Farsb (Phenylalanine--tRNA ligase beta subunit), Rattus norvegicus [Q68FT7]

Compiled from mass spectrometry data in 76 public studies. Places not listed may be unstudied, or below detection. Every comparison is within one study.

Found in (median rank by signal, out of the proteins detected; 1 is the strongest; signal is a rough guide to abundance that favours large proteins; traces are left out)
* heart primordium	rank 380 of 7200 (1 study)
* prostate	rank 360 of 3900 (1 study)
* primitive heart tube	rank 500 of 7100 (1 study)
* oligodendrocyte precursor cells	rank 400 of 3400 (1 study)
* spermatocytes	rank 460 of 4300 (1 study)
* submandibular gland	rank 480 of 4700 (1 study)
* spermatids	rank 460 of 4200 (1 study)
* NR8383 cells	rank 560 of 6000 (1 study)
* neurointermediate lobe of pituitary	rank 670 of 7400 (2 studies, 620 to 730)
* cultured neuronal cells	rank 650 of 6300 (1 study)
* cardiac fibroblasts	rank 440 of 2800 (1 study)
* Sertoli cells	rank 570 of 4400 (1 study)
* cardiomyocytes	rank 580 of 4200 (2 studies, 540 to 620)
* INS-1 cells	rank 670 of 5000 (1 study)
* RCS cells	rank 570 of 3400 (1 study)
* INS-1E cells	rank 920 of 6300 (2 studies, 550 to 1300)
* astrocytes	rank 730 of 3700 (1 study)
* cortical neurons	rank 730 of 3300 (2 studies, 700 to 770)
* right atrium	rank 1000 of 5700 (1 study)
* left ventricle	rank 1000 of 5400 (1 study)
* left atrium	rank 1100 of 5600 (1 study)
* kidney	rank 1000 of 5100 (3 studies, 810 to 1100)
* right ventricle	rank 1100 of 5300 (1 study)
* bone marrow mesenchymal stromal cells	rank 1300 of 7300 (1 study)
* cardiomyocyte-neuron co-culture	rank 760 of 2500 (1 study)
* medial prefrontal cortex	rank 1000 of 4500 (1 study)
* testis	rank 1000 of 4400 (2 studies, 960 to 1100)
* skin	rank 460 of 780 (1 study)
* PC12 cells	rank 1000 of 3700 (2 studies, 880 to 1100)
* trigeminal ganglion	rank 1200 of 4800 (1 study)
* liver	rank 1100 of 3600 (8 studies, middle half 1000 to 1100)
* skeletal muscle	rank 1100 of 3400 (1 study)
* heart	rank 1200 of 4300 (8 studies, middle half 1000 to 1400)
* lung	rank 1600 of 7600 (2 studies, 1200 to 1900)
* thymus	rank 1100 of 3800 (1 study)
* hippocampus	rank 1200 of 4400 (9 studies, middle half 1000 to 1800)
* ovary	rank 910 of 2400 (1 study)
* frontal cortex	rank 1400 of 5800 (2 studies, 990 to 1800)
* cerebellar white matter	rank 1400 of 4900 (1 study)
* cerebellum molecular layer	rank 1500 of 5100 (1 study)
* R28 cells	rank 1300 of 4200 (1 study)
* spinal cord	rank 1700 of 6700 (2 studies, 1600 to 1800)
* heart left ventricle	rank 1200 of 3300 (4 studies, 610 to 1700)
* plantaris muscle	rank 720 of 1100 (1 study)
* kidney tubules	rank 1700 of 5900 (1 study)
* glomerulus	rank 1900 of 6200 (1 study)
* brain	rank 1300 of 3000 (4 studies, 1200 to 1500)
* medial amygdala	rank 1700 of 4500 (1 study)
* nucleus accumbens	rank 2000 of 5900 (2 studies, 1200 to 2700)
* biotube graft	rank 1000 of 1600 (1 study)
* atrial cardiomyocytes	rank 1800 of 4400 (1 study)
* neocortex	rank 1600 of 3300 (1 study)
* primary hepatocytes	rank 1300 of 2200 (1 study)
* cochlea	rank 1300 of 2000 (1 study)

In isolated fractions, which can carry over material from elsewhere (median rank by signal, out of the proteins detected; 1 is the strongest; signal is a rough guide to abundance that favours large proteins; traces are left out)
* INS-1E cells, cytoplasm	rank 860 of 6800 (1 study)
* frontal cortex, synaptosomes	rank 1300 of 6700 (1 study)
* L6 myoblasts, membranes	rank 1700 of 6200 (1 study)
* INS-1E cells, membranes	rank 2400 of 9300 (1 study)

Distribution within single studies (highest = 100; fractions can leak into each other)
* fractions of INS-1E cells: cytoplasm 100, whole 45, membranes 20, nucleus 3

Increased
* angiotumoroid (tumor cells plus microvascular fragments) vs tumor cell spheroid, in angiotumoroids of primary rat breast tumor cells co-cultured with adipose-derived microvascular fragments in low-attachment culture vs spheroids of primary rat breast tumor cells grown in low-attachment culture: 1.8x (n=4)
* 7-day myotubes vs undifferentiated myoblasts, in membrane-enriched fraction of rat L6 myoblast cell line differentiated into myotubes: 1.6x (n=3)

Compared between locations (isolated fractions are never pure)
* cytoplasm vs total lysate, in Rattus norvegicus INS-1E cells: 1.6x higher (n=3)
* membrane fraction vs total lysate, in Rattus norvegicus INS-1E cells: 2.8x lower (n=3)
* nucleus vs total lysate, in Rattus norvegicus INS-1E cells: 14x lower (n=3)
* lung vs kidney, in Rattus norvegicus: 1.6x lower (n=4)